**CLEC3B, C-type lectin domain family 3 member B in Sus scrofa**

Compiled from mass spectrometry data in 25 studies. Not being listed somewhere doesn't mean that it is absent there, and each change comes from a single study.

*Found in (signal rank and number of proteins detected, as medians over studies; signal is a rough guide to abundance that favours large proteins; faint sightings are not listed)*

* blood plasma [no. 76 of 1000 (1 study)]
* cerebrospinal fluid [no. 85 of 740 (1 study)]
* blood serum [no. 85 of 320 (1 study)]
* artery [no. 340 of 2100 (1 study)]
* articular cartilage [no. 170 of 520 (1 study)]
* lung [no. 430 of 2800 (2 studies, 150 to 710)]
* vocal fold [no. 440 of 1600 (1 study)]
* longissimus dorsi muscle [no. 790 of 5100 (1 study)]
* lung [no. 740 of 4200 (2 studies, 580 to 900)]
* small intestine submucosa [no. 430 of 1300 (1 study)]
* skeletal muscle [no. 770 of 3000 (1 study)]
* lung lower lobe [no. 840 of 3200 (1 study)]
* lung upper lobe [no. 970 of 2900 (1 study)]
* heart left ventricle [no. 810 of 1300 (1 study)]
* heart [no. 1100 of 2400 (1 study)]
* pancreas [no. 1900 of 6500 (2 studies, 1700 to 2100)]
* liver [no. 2000 of 5600 (1 study)]
* fermented sausage (Sus scrofa with Lactococcus lactis) [no. 1200 of 1900 (1 study)]
* stomach fundus [no. 1300 of 2400 (1 study)]
* distal colon [no. 1800 of 3200 (1 study)]
* ileum [no. 2000 of 3300 (1 study)]
* stomach pylorus [no. 2000 of 3000 (1 study)]
* endometrium [no. 3300 of 5100 (1 study)]

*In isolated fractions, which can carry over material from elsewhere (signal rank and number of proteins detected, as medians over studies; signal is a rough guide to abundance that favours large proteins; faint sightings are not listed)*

* blood plasma, depleted of abundant proteins [no. 110 of 1100 (1 study)]
* blood serum, depleted of abundant proteins [no. 74 of 390 (1 study)]
* stomach, decellularized extracellular matrix [no. 190 of 660 (1 study)]
* seminal plasma, extracellular vesicles [no. 270 of 1200 (1 study)]
* artery, decellularized extracellular matrix [no. 420 of 2400 (1 study)]

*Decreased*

* 6 months vs 0 months old, small-body Lijiang pigs — longissimus dorsi muscle of small-body Lijiang pigs — 3x (n=3)